Pdk3 ([Pyruvate dehydrogenase (acetyl-transferring)] kinase isozyme 3, mitochondrial) in Mus musculus [Q922H2] (entries 1 to 167 of 334)

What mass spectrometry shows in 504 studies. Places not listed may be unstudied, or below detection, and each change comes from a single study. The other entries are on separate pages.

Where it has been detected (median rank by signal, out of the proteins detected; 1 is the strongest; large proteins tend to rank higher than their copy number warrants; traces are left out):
• mini-oocytes  #590 of 6000 (1 study)
• Y1 cells  #570 of 3400 (1 study)
• lymph node T cells  #1000 of 7000 (1 study)
• thalamus  #1200 of 8800 (1 study)
• orthotopic ovarian tumor  #390 of 930 (1 study)
• small cell lung cancer cells  #980 of 5700 (1 study)
• midbrain  #950 of 5100 (1 study)
• kidney tubules  #1100 of 6100 (2 studies, 1000 to 1200)
• T cells  #1100 of 6100 (3 studies, 1100 to 1900)
• nucleus pulposus  #990 of 4300 (1 study)
• cortical astrocytes  #1200 of 6500 (1 study)
• Th17 cells  #1000 of 4600 (2 studies, 730 to 1300)
• MII oocytes  #1100 of 5200 (3 studies, 1100 to 1500)
• cardiac outflow tract  #1300 of 6200 (1 study)
• GT1-7 cells  #980 of 3700 (1 study)
• late 2-cell embryo  #1200 of 5200 (2 studies)
• type II pneumocytes  #660 of 1600 (1 study)
• late 1-cell embryo  #1200 of 5200 (2 studies)
• spermatogonia  #1400 of 5900 (2 studies, 1300 to 1500)
• nucleus accumbens  #1100 of 3400 (2 studies, 920 to 1200)
• dentate gyrus  #1300 of 4700 (1 study)
• B cells  #1500 of 6000 (3 studies, 1100 to 2200)
• oocytes  #1200 of 3600 (5 studies, 350 to 1300)
• fibroblasts  #1500 of 6400 (2 studies, 1200 to 1900)
• muscle stem cells  #1600 of 6900 (1 study)
• Ba/F3 cells  #1400 of 4900 (3 studies, 1200 to 1800)
• MIN6 cells  #1800 of 8300 (1 study)
• kidney  #1400 of 5100 (25 studies, middle half 1200 to 1900)
• ML-1 cells  #1700 of 7000 (1 study)
• LM3 cells  #1500 of 5800 (1 study)
• gastric epithelial cells  #1300 of 4400 (1 study)
• TtT/GF cells  #890 of 2000 (1 study)
• dorsal root ganglion  #1800 of 7900 (3 studies, 1700 to 2100)
• 8-cell embryo  #1300 of 3900 (2 studies, 1100 to 1500)
• activated T cells  #1000 of 2300 (1 study)
• lung fibroblasts  #1800 of 7100 (1 study)
• kidney medullary cells  #1400 of 4200 (1 study)
• anterior presomitic mesoderm  #1900 of 7500 (1 study)
• somites  #1900 of 7500 (1 study)
• brain endothelial cells  #1500 of 4900 (4 studies, 970 to 2300)
• activated splenocytes  #1500 of 5000 (1 study)
• thoracic aorta  #1900 of 7900 (1 study)
• striatum  #1600 of 5400 (8 studies, middle half 1400 to 1700)
• N9 microglia  #1700 of 6300 (1 study)
• colon epithelium (Mus musculus with Citrobacter rodentium)  #1700 of 6300 (1 study)
• frontal cortex  #1600 of 5400 (2 studies)
• morula  #1400 of 4300 (2 studies, 1400 to 1500)
• brain  #1600 of 5000 (41 studies, middle half 1300 to 1900)
• hematopoietic progenitor cells  #1800 of 6600 (1 study)
• sperm  #1400 of 4200 (3 studies, 1300 to 2500)
• aortic root  #1100 of 2400 (1 study)
• CD8+ T cells  #1800 of 6700 (12 studies, middle half 1500 to 2100)
• cerebellum  #1700 of 5700 (8 studies, middle half 1500 to 2300)
• hippocampus  #1500 of 4400 (38 studies, middle half 1200 to 1700)
• forebrain  #2000 of 7600 (1 study)
• prefrontal cortex  #1700 of 5600 (4 studies, 1000 to 1800)
• cerebral cortex  #1800 of 6500 (10 studies, middle half 1700 to 2000)
• naive CD8+ T cells  #1600 of 4700 (2 studies, 1300 to 1800)
• naive CD4+ T cells  #1500 of 4500 (1 study)
• testis  #1700 of 5500 (8 studies, middle half 1400 to 1800)
• ovary  #1900 of 6900 (2 studies, 1200 to 2600)
• full-grown oocytes  #1400 of 3800 (2 studies, 1100 to 1700)
• B16 cells  #1700 of 5600 (1 study)
• NIH-3T3 cells  #1800 of 6200 (4 studies, 1200 to 3300)
• hippocampal neurons  #2000 of 7300 (2 studies, 1700 to 2300)
• CD4+ T cells  #2000 of 7100 (7 studies, 620 to 3000)
• primary neurons  #2300 of 9200 (1 study)
• spermatocytes  #2000 of 7000 (1 study)
• hypothalamus  #1900 of 6200 (6 studies, 850 to 3200)
• forebrain excitatory neurons  #1600 of 4700 (1 study)
• LLC cells  #1800 of 5500 (1 study)
• posterior presomitic mesoderm  #2100 of 7400 (1 study)
• Purkinje cells  #1200 of 2600 (1 study)
• olfactory bulb  #1700 of 4800 (2 studies, 1600 to 1800)
• cytotoxic T cells  #2000 of 6600 (5 studies, 1500 to 2600)
• bone marrow-derived dendritic cells  #1400 of 3200 (1 study)
• cancer-associated fibroblasts  #1800 of 5500 (1 study)
• MEF cells  #1800 of 5100 (1 study)
• cortex  #1600 of 4200 (3 studies, 1600 to 1900)
• intestinal epithelial cells  #2100 of 7300 (1 study)
• activated B cells  #2200 of 7800 (2 studies, 2100 to 2300)
• embryo  #1800 of 5400 (2 studies, 1100 to 2600)
• proximal colon  #1900 of 5900 (1 study)
• Hoxb8-derived neutrophils  #1600 of 3900 (1 study)
• spinal cord  #1400 of 3300 (5 studies, 1200 to 1600)
• pulmonary artery smooth muscle cells  #1200 of 2200 (1 study)
• medial prefrontal cortex  #1300 of 2400 (1 study)
• distal colon  #2000 of 6000 (1 study)
• right atrium  #1900 of 5500 (2 studies, 1600 to 2300)
• spinal cord macrophages  #2400 of 8400 (1 study)
• tenocytes  #2100 of 6200 (1 study)
• BMA3.1A7 cells  #2000 of 5500 (1 study)
• preMegE bone marrow progenitors  #1700 of 4200 (1 study)
• cecum  #1700 of 4200 (1 study)
• corpus callosum  #1900 of 5100 (2 studies, 1400 to 2400)
• reprogrammed hepatocytes  #1700 of 3800 (1 study)
• cultured hippocampal neurons  #1800 of 4400 (1 study)
• embryonic fibroblasts  #2200 of 6400 (21 studies, middle half 1700 to 2700)
• circle of Willis  #1700 of 4000 (1 study)
• microglia  #2100 of 6100 (8 studies, middle half 1900 to 2400)
• ileum  #2200 of 6100 (1 study)
• splenic red pulp macrophages  #2200 of 6400 (1 study)
• oocytes and preimplantation embryos  #1400 of 2600 (1 study)
• intestine  #2400 of 7600 (3 studies, 1900 to 4300)
• stomach  #2400 of 7700 (3 studies, 1600 to 2600)
• kidney glomerulus  #2600 of 8800 (1 study)
• thymus  #2500 of 7800 (3 studies, 1700 to 3200)
• alveolar type 2 cells  #1700 of 3700 (1 study)
• J774A.1 cells  #2200 of 5900 (1 study)
• preCFU-E bone marrow progenitors  #1900 of 4400 (1 study)
• jejunum  #2400 of 6700 (2 studies, 2200 to 2500)
• retinal progenitor cells  #2000 of 4700 (1 study)
• spleen B cells  #2200 of 5900 (2 studies, 2000 to 2400)
• blood basophils  #1800 of 3700 (1 study)
• C2C12 cells  #2300 of 6100 (2 studies, 1600 to 2900)
• head  #2200 of 5800 (1 study)
• blastocyst  #2100 of 5100 (2 studies, 2000 to 2200)
• RAW264.7 cells  #2200 of 5300 (3 studies, 2100 to 2800)
• γδT17 cells  #2300 of 6100 (1 study)
• ventral tegmental area  #1700 of 3200 (1 study)
• spinal cord neural stem cells  #2200 of 5400 (1 study)
• hippocampal CA pyramidal cell layer  #1800 of 3800 (1 study)
• 2-cell embryo  #1400 of 2200 (1 study)
• mixed forebrain culture  #1700 of 3300 (1 study)
• cortical thymic epithelial cells  #1600 of 2900 (1 study)
• colon  #2000 of 4400 (8 studies, middle half 1900 to 2300)
• pancreatic epithelial cells  #2200 of 5400 (1 study)
• pluripotent stem cells  #2600 of 7000 (1 study)
• marginal zone B cells  #2200 of 4900 (1 study)
• splenic marginal zone B cells  #2200 of 4900 (1 study)
• astrocytes  #2600 of 6800 (2 studies, 2400 to 2700)
• lymph node fibroblastic reticular cells  #1600 of 2800 (1 study)
• preosteoclasts  #2300 of 5600 (1 study)
• sciatic nerve  #2600 of 6700 (4 studies, 2200 to 3000)
• brainstem  #1800 of 3300 (1 study)
• mIMCD-3 cells  #2200 of 5100 (2 studies, 1900 to 2600)
• small intestine epithelium  #2000 of 4200 (2 studies, 1600 to 2500)
• natural killer cells  #2100 of 4600 (2 studies, 1800 to 2400)
• liver-recruited macrophages  #2100 of 4600 (1 study)
• sublingual gland  #2000 of 3900 (1 study)
• alveolar macrophages  #2000 of 4000 (1 study)
• lung  #2500 of 6300 (14 studies, middle half 2100 to 2700)
• heart  #2200 of 4800 (6 studies, 1900 to 3000)
• round spermatids  #2500 of 6100 (2 studies, 2100 to 2900)
• immortalized bone marrow-derived macrophages  #2400 of 5700 (2 studies, 2200 to 2600)
• pancreatic islets  #2700 of 7200 (4 studies, 2000 to 3500)
• glomeruli  #3200 of 9700 (1 study)
• heart left ventricle  #2300 of 5000 (3 studies, 1500 to 2900)
• Th2 cells  #2700 of 7200 (2 studies, 2600 to 2900)
• blood progenitor cells  #3000 of 8300 (1 study)
• reticulocytes  #1700 of 2700 (1 study)
• pericytes  #2300 of 5000 (1 study)
• submandibular gland  #2100 of 3900 (1 study)
• large intestine  #2900 of 7300 (1 study)
• spleen  #2800 of 7000 (10 studies, middle half 1600 to 2900)
• forearm bone  #2700 of 6400 (1 study)
• colon epithelial cells  #2300 of 4700 (5 studies, 790 to 2700)
• Hoxb8 progenitor cells  #2400 of 4800 (1 study)
• skeletal muscle  #2800 of 6500 (3 studies, 560 to 3800)
• bone marrow  #2700 of 6200 (3 studies, 1700 to 2800)
• calvarial osteoblasts  #2400 of 4800 (1 study)
• muscle  #2000 of 3500 (1 study)
• left atrium  #2500 of 5300 (2 studies, 2200 to 2800)
• calvaria  #2300 of 4600 (1 study)
• T-cell blasts  #2200 of 4100 (1 study)
• spleen T cells  #2000 of 3300 (1 study)
• gastruloids  #2500 of 5000 (1 study)